ABI1 (Abl interactor 1), Bos taurus [A0A3Q1LQX9]

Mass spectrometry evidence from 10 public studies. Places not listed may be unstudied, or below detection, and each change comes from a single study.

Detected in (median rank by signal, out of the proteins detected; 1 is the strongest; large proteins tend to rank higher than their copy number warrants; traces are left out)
4-6 cell embryo | #660 of 1600 (1 study)
submandibular gland | #1400 of 3100 (1 study)
8-12 cell embryo | #990 of 1600 (1 study)
sperm | #1000 of 1700 (1 study)
myoblasts | #1900 of 4800 (1 study)
granulosa cells | #1900 of 4100 (1 study)
blastocyst | #1300 of 2000 (1 study)
testis | #2000 of 4400 (1 study)
arcuate nucleus | #2000 of 4300 (1 study)
anterior pituitary | #2200 of 3800 (1 study)
kidney | #2900 of 5200 (1 study)

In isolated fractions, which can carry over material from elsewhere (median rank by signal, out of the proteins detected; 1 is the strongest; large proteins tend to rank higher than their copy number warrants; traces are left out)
endometrium, decellularized extracellular matrix | #440 of 1900 (1 study)
ovarian cortex, decellularized extracellular matrix | #450 of 1900 (1 study)
ovarian medulla, decellularized extracellular matrix | #500 of 2200 (1 study)
oviduct, decellularized extracellular matrix | #600 of 2500 (1 study)